**PRPF8, PRPF8 protein in Bos taurus**

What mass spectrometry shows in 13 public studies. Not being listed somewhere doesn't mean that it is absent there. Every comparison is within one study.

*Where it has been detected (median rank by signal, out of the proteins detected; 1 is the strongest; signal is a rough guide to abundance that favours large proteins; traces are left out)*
* granulosa cells [no. 120 of 4100 (1 study)]
* MDBK cells [no. 180 of 3100 (1 study)]
* MDBK cells (Bos taurus with Caprine alphaherpesvirus 1) [no. 200 of 3100 (1 study)]
* rumen epithelium [no. 210 of 3000 (1 study)]
* arcuate nucleus [no. 340 of 4300 (1 study)]
* anterior pituitary [no. 450 of 3800 (1 study)]
* blastocyst [no. 430 of 2200 (2 studies, 330 to 530)]
* testis [no. 620 of 4400 (1 study)]
* kidney [no. 690 of 5200 (1 study)]
* myoblasts [no. 1200 of 4800 (1 study)]
* cumulus cells [no. 1100 of 2100 (1 study)]
* endometrial epithelial cells [no. 940 of 1700 (1 study)]

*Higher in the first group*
* blastocyst vs 8-12 cell stage, in pools of 4 in vivo-developed embryos from Holstein donor cows: 10x (n=4)